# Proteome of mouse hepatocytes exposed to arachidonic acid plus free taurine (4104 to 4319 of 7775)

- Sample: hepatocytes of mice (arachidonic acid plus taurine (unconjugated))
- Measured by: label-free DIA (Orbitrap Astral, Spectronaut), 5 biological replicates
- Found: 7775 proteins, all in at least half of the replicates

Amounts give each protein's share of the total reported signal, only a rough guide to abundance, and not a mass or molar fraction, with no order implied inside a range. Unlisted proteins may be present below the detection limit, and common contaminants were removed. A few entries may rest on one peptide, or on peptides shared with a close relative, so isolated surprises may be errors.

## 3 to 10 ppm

| symbol | protein id | name |
| --- | --- | --- |
| Abcd4 | O89016 | Lysosomal cobalamin transporter ABCD4 |
| Adarb1 | Q91ZS8 | Double-stranded RNA-specific editase 1 |
| Adck2 | Q6NSR3 | Uncharacterized aarF domain-containing protein kinase 2 |
| Alg14 | Q9D081 | UDP-N-acetylglucosamine transferase subunit ALG14 |
| Alkbh5 | Q3TSG4 | RNA demethylase ALKBH5 |
| Ankrd46 | Q8BTZ5 | Ankyrin repeat domain-containing protein 46 |
| Apip | Q9WVQ5 | Methylthioribulose-1-phosphate dehydratase |
| Apoc4 | Q61268 | Apolipoprotein C-IV |
| Arhgdib | Q61599 | Rho GDP-dissociation inhibitor 2 |
| Atf1 | P81269 | Cyclic AMP-dependent transcription factor ATF-1 |
| Atp7a | Q64430 | Copper-transporting ATPase 1 |
| Bin1 | O08539 | Myc box-dependent-interacting protein 1 |
| Bsdc1 | Q80Y55 | BSD domain-containing protein 1 |
| Ca2 | P00920 | Carbonic anhydrase 2 |
| Ccdc22 | Q9JIG7 | Coiled-coil domain-containing protein 22 |
| Ccnt1 | Q9QWV9 | Cyclin-T1 |
| Cebpa | P53566 | CCAAT/enhancer-binding protein alpha |
| Cebpz | P53569 | CCAAT/enhancer-binding protein zeta |
| Ces1a | E9PYP1 | Carboxylic ester hydrolase |
| Champ1 | Q8K327 | Chromosome alignment-maintaining phosphoprotein 1 |
| Chordc1 | Q9D1P4 | Cysteine and histidine-rich domain-containing protein 1 |
| Clec2d | Q91V08 | C-type lectin domain family 2 member D |
| Clgn | P52194 | Calmegin |
| Clp1 | Q99LI9 | Polyribonucleotide 5'-hydroxyl-kinase Clp1 |
| Cmah | Q61419 | Cytidine monophosphate-N-acetylneuraminic acid hydroxylase |
| Cnot10 | Q8BH15 | CCR4-NOT transcription complex subunit 10 |
| Cnot9 | Q9JKY0 | CCR4-NOT transcription complex subunit 9 |
| Commd2 | Q8BXC6 | COMM domain-containing protein 2 |
| Crnkl1 | P63154 | Crooked neck-like protein 1 |
| Csnk1d | Q9DC28 | Casein kinase I isoform delta |
| Ctso | Q8BM88 | Cathepsin O |
| Cwf19l1 | Q8CI33 | CWF19-like protein 1 |
| Cyp2t4 | D3Z7F6 | Cytochrome P450, family 2, subfamily t, polypeptide 4 |
| Def8 | Q99J78 | Differentially expressed in FDCP 8 |
| Dgat2 | Q9DCV3 | Diacylglycerol O-acyltransferase 2 |
| Dhx58 | Q99J87 | ATP-dependent RNA helicase DHX58 |
| Dip2c | E9PWR4 | Disco interacting protein 2 homolog C |
| Dmap1 | Q9JI44 | DNA methyltransferase 1-associated protein 1 |
| Dnajc7 | Q9QYI3 | DnaJ homolog subfamily C member 7 |
| Dysf | Q9ESD7 | Dysferlin |
| Eci3 | Q78JN3 | Enoyl-CoA delta isomerase 3, peroxisomal |
| Edem1 | Q925U4 | ER degradation-enhancing alpha-mannosidase-like protein 1 |
| Eloa | Q8CB77 | Elongin-A |
| Elp1 | Q7TT37 | Elongator complex protein 1 |
| Elp3 | Q9CZX0 | Elongator complex protein 3 |
| Enpp3 | Q6DYE8 | Ectonucleotide pyrophosphatase/phosphodiesterase family member 3 |
| Esam | Q925F2 | Endothelial cell-selective adhesion molecule |
| Exoc3 | Q6KAR6 | Exocyst complex component 3 |
| Fbxl20 | Q9CZV8 | F-box/LRR-repeat protein 20 |
| Fbxo22 | Q78JE5 | F-box only protein 22 |
| Fmnl2 | A2APV2 | Formin-like protein 2 |
| Fn3krp | Q8K274 | Ketosamine-3-kinase |
| Fosl1 | P48755 | Fos-related antigen 1 |
| Fscn1 | Q61553 | Fascin |
| Fyco1 | Q8VDC1 | FYVE and coiled-coil domain-containing protein 1 |
| Gbp7 | Q91Z40 | Guanylate-binding protein 7 |
| Gla | P51569 | Alpha-galactosidase A |
| Gpr107 | Q8BUV8 | Protein GPR107 |
| Gpr155 | A2AWR3 | Lysosomal cholesterol signaling protein |
| Gtpbp6 | Q3U6U5 | Putative GTP-binding protein 6 |
| H2-Q1 | O19441 | Histocompatibility 2, Q region locus 1 |
| Habp2 | Q8K0D2 | Factor VII-activating protease |
| Hbs1l | Q69ZS7 | HBS1-like protein |
| Hectd4 | E9Q2E4 | HECT domain E3 ubiquitin protein ligase 4 |
| Herpud1 | Q9JJK5 | Homocysteine-responsive endoplasmic reticulum-resident ubiquitin-like domain member 1 protein |
| Hmgcr | Q01237 | 3-hydroxy-3-methylglutaryl-coenzyme A reductase |
| Hycc2 | Q8C729 | Hyccin 2 |
| Ifi30 | Q9ESY9 | Gamma-interferon-inducible lysosomal thiol reductase |
| Ifitm2 | Q99J93 | Interferon-induced transmembrane protein 2 |
| Ifngr1 | P15261 | Interferon gamma receptor 1 |
| Il1rap | Q61730 | Interleukin-1 receptor accessory protein |
| Ints2 | Q80UK8 | Integrator complex subunit 2 |
| Ints4 | Q8CIM8 | Integrator complex subunit 4 |
| Irf2bp2 | E9Q1P8 | Interferon regulatory factor 2-binding protein 2 |
| Jund | P15066 | Transcription factor JunD |
| Kctd12 | Q6WVG3 | BTB/POZ domain-containing protein KCTD12 |
| Kif16b | B1AVY7 | Kinesin-like protein KIF16B |
| Kif1b | Q60575 | Kinesin-like protein KIF1B |
| Kpna2 | P52293 | Importin subunit alpha-1 |
| Kpna4 | O35343 | Importin subunit alpha-3 |
| Lancl2 | Q9JJK2 | LanC-like protein 2 |
| Lipc | P27656 | Hepatic triacylglycerol lipase |
| Lyrm2 | Q8R033 | LYR motif-containing protein 2 |
| Map1s | Q8C052 | Microtubule-associated protein 1S |
| Map2k4 | P47809 | Dual specificity mitogen-activated protein kinase kinase 4 |
| Mdp1 | Q9D967 | Magnesium-dependent phosphatase 1 |
| Med15 | Q924H2 | Mediator of RNA polymerase II transcription subunit 15 |
| Mepce | Q8K3A9 | 7SK snRNA methylphosphate capping enzyme |
| Mlxipl | Q99MZ3 | Carbohydrate-responsive element-binding protein |
| Mon2 | Q80TL7 | Protein MON2 homolog |
| Morf4l1 | P60762 | Mortality factor 4-like protein 1 |
| Morf4l2 | Q9R0Q4 | Mortality factor 4-like protein 2 |
| Mpeg1 | A1L314 | Macrophage-expressed gene 1 protein |
| Msi2 | Q920Q6 | RNA-binding protein Musashi homolog 2 |
| Msr1 | P30204 | Macrophage scavenger receptor types I and II |
| Mterf2 | Q8BKY8 | Transcription termination factor 2, mitochondrial |
| Myo19 | Q5SV80 | Unconventional myosin-XIX |
| Naa25 | Q8BWZ3 | N-alpha-acetyltransferase 25, NatB auxiliary subunit |
| Nadk | P58058 | NAD kinase |
| Ncald | Q91X97 | Neurocalcin-delta |
| Nck1 | Q99M51 | SH2/SH3 adapter protein Nck1 |
| Nelfcd | Q922L6 | Negative elongation factor D |
| Nemf | Q8CCP0 | Ribosome quality control complex subunit NEMF |
| Nenf | Q9CQ45 | Neudesin |
| Nfix | P70257 | Nuclear factor 1 X-type |
| Nipbl | Q6KCD5 | Nipped-B-like protein |
| Nmt2 | O70311 | Glycylpeptide N-tetradecanoyltransferase 2 |
| Nostrin | Q6WKZ7 | Nostrin |
| Nsa2 | Q9CR47 | Ribosome biogenesis protein NSA2 homolog |
| Nudcd1 | Q6PIP5 | NudC domain-containing protein 1 |
| Osbpl9 | A2A8Z1 | Oxysterol-binding protein-related protein 9 |
| Osgep | Q8BWU5 | tRNA N6-adenosine threonylcarbamoyltransferase |
| Pak4 | Q8BTW9 | Serine/threonine-protein kinase PAK 4 |
| Pard6b | Q9JK83 | Partitioning defective 6 homolog beta |
| Pdk4 | O70571 | [Pyruvate dehydrogenase (acetyl-transferring)] kinase isozyme 4, mitochondrial |
| Pfdn2 | O70591 | Prefoldin subunit 2 |
| Pfdn6 | Q03958 | Prefoldin subunit 6 |
| Phf2 | Q9WTU0 | Lysine-specific demethylase PHF2 |
| Pip4k2c | Q91XU3 | Phosphatidylinositol 5-phosphate 4-kinase type-2 gamma |
| Pip5k1a | P70182 | Phosphatidylinositol 4-phosphate 5-kinase type-1 alpha |
| Plpp2 | Q9DAX2 | Phospholipid phosphatase 2 |
| Pofut1 | Q91ZW2 | GDP-fucose protein O-fucosyltransferase 1 |
| Ppt2 | O35448 | Lysosomal thioesterase PPT2 |
| Psmg1 | Q9JK23 | Proteasome assembly chaperone 1 |
| Pycr2 | Q922Q4 | Pyrroline-5-carboxylate reductase 2 |
| Q91WE4 | Q91WE4 | UPF0729 protein C18orf32 homolog |
| Qsox1 | Q8BND5 | Sulfhydryl oxidase 1 |
| Rac2 | Q05144 | Ras-related C3 botulinum toxin substrate 2 |
| Raph1 | F2Z3U3 | Ras association (RalGDS/AF-6) and pleckstrin homology domains 1 |
| Rbbp5 | Q8BX09 | Retinoblastoma-binding protein 5 |
| Rbfa | Q6P3B9 | Putative ribosome-binding factor A, mitochondrial |
| Rbm12b1 | Q80YR9 | RNA-binding protein 12B-A |
| Rbm28 | Q8CGC6 | RNA-binding protein 28 |
| Rcc2 | Q8BK67 | Protein RCC2 |
| Rdh5 | O55240 | Retinol dehydrogenase 5 |
| Rela | Q04207 | Transcription factor p65 |
| Riox1 | Q9JJF3 | Ribosomal oxygenase 1 |
| Ripk1 | Q60855 | Receptor-interacting serine/threonine-protein kinase 1 |
| Rmc1 | Q8VC42 | Regulator of MON1-CCZ1 complex |
| Rnf149 | Q3U2C5 | E3 ubiquitin-protein ligase RNF149 |
| Rnf40 | Q3U319 | E3 ubiquitin-protein ligase BRE1B |
| Rock1 | P70335 | Rho-associated protein kinase 1 |
| Rpa1 | Q8VEE4 | Replication protein A 70 kDa DNA-binding subunit |
| Rpf1 | Q7TND5 | Ribosome production factor 1 |
| Rufy3 | Q9D394 | Protein RUFY3 |
| S1pr1 | O08530 | Sphingosine 1-phosphate receptor 1 |
| Sdhaf3 | Q8BQU3 | Succinate dehydrogenase assembly factor 3, mitochondrial |
| Sec11c | Q9D8V7 | Signal peptidase complex catalytic subunit SEC11C |
| Septin8 | Q8CHH9 | Septin-8 |
| Serpina10 | Q8R121 | Protein Z-dependent protease inhibitor |
| Serpinf1 | P97298 | Pigment epithelium-derived factor |
| Sh3gl1 | Q62419 | Endophilin-A2 |
| Shroom2 | A2ALU4 | Protein Shroom2 |
| Sin3a | Q60520 | Paired amphipathic helix protein Sin3a |
| Slc12a4 | Q9JIS8 | Solute carrier family 12 member 4 |
| Slc19a2 | Q9EQN9 | Thiamine transporter 1 |
| Slc1a2 | P43006 | Excitatory amino acid transporter 2 |
| Slc22a23 | Q3UHH2 | Solute carrier family 22 member 23 |
| Slc23a2 | Q9EPR4 | Solute carrier family 23 member 2 |
| Slc27a1 | Q60714 | Long-chain fatty acid transport protein 1 |
| Slc30a10 | Q3UVU3 | Calcium/manganese antiporter SLC30A10 |
| Slc30a5 | Q8R4H9 | Proton-coupled zinc antiporter SLC30A5 |
| Slc30a6 | Q8BJM5 | Zinc transporter 6 |
| Slc38a10 | Q5I012 | Solute carrier family 38 member 10 |
| Slc43a3 | A2AVZ9 | Equilibrative nucleobase transporter 1 |
| Snap29 | Q9ERB0 | Synaptosomal-associated protein 29 |
| Snapin | Q9Z266 | SNARE-associated protein Snapin |
| Snf8 | Q9CZ28 | Vacuolar-sorting protein SNF8 |
| Snx1 | Q9WV80 | Sorting nexin-1 |
| Snx18 | Q91ZR2 | Sorting nexin-18 |
| Spag9 | Q58A65 | C-Jun-amino-terminal kinase-interacting protein 4 |
| Spns1 | Q8R0G7 | Protein spinster homolog 1 |
| Stap2 | Q8R0L1 | Signal-transducing adaptor protein 2 |
| Stk3 | Q9JI10 | Serine/threonine-protein kinase 3 |
| Stk38 | Q91VJ4 | Serine/threonine-protein kinase 38 |
| Ston2 | Q8BZ60 | Stonin-2 |
| Stub1 | Q9WUD1 | E3 ubiquitin-protein ligase CHIP |
| Stx2 | Q00262 | Syntaxin-2 |
| Sys1 | Q78S06 | Protein SYS1 homolog |
| Taf9 | Q8VI33 | Transcription initiation factor TFIID subunit 9 |
| Tgtp2/Tgtp1 | Q3T9E4 | T-cell-specific guanine nucleotide triphosphate-binding protein 2 |
| Them6 | Q80ZW2 | Protein THEM6 |
| Tiprl | Q8BH58 | TIP41-like protein |
| Tmed3 | Q78IS1 | Transmembrane emp24 domain-containing protein 3 |
| Tmem143 | Q8VD26 | Transmembrane protein 143 |
| Tmem168 | Q91VX9 | Transmembrane protein 168 |
| Tmem201 | A2A8U2 | Transmembrane protein 201 |
| Tmem243 | B2RVB9 | Transmembrane protein 243, mitochondrial |
| Tmem9 | Q9CR23 | Proton-transporting V-type ATPase complex assembly regulator TMEM9 |
| Tns3 | Q5SSZ5 | Tensin-3 |
| Tomm40l | Q9CZR3 | Mitochondrial import receptor subunit TOM40B |
| Trappc12 | Q8K2L8 | Trafficking protein particle complex subunit 12 |
| Trim33 | Q99PP7 | E3 ubiquitin-protein ligase TRIM33 |
| Trip4 | Q9QXN3 | Activating signal cointegrator 1 |
| Trip6 | Q9Z1Y4 | Thyroid receptor-interacting protein 6 |
| Trrap | Q80YV3 | Transformation/transcription domain-associated protein |
| Txndc11 | Q8K2W3 | Thioredoxin domain-containing protein 11 |
| Uap1l1 | Q3TW96 | UDP-N-acetylhexosamine pyrophosphorylase-like protein 1 |
| Uba5 | Q8VE47 | Ubiquitin-like modifier-activating enzyme 5 |
| Uba7 | Q9DBK7 | Ubiquitin-like modifier-activating enzyme 7 |
| Ubl4a | P21126 | Ubiquitin-like protein 4A |
| Uckl1 | Q91YL3 | Uridine-cytidine kinase-like 1 |
| Usp15 | Q8R5H1 | Ubiquitin carboxyl-terminal hydrolase 15 |
| Usp24 | B1AY13 | Ubiquitin carboxyl-terminal hydrolase 24 |
| Vma22 | Q8VE99 | Vacuolar ATPase assembly protein VMA22 |
| Vps13d | B1ART1 | Vacuolar protein sorting 13D |
| Vps33a | Q9D2N9 | Vacuolar protein sorting-associated protein 33A |
| Wdr48 | Q8BH57 | WD repeat-containing protein 48 |
| Wdr91 | Q7TMQ7 | WD repeat-containing protein 91 |
| Wfs1 | P56695 | Wolframin |
| Yy1 | Q00899 | Transcriptional repressor protein YY1 |
| Zc3h13 | E9Q784 | Zinc finger CCCH domain-containing protein 13 |
| Zdhhc20 | Q5Y5T1 | Palmitoyltransferase ZDHHC20 |
| Zfp36l1 | P23950 | mRNA decay activator protein ZFP36L1 |
| Znf280c | Q6P3Y5 | Zinc finger protein 280C |
| Znf281 | Q99LI5 | Zinc finger protein 281 |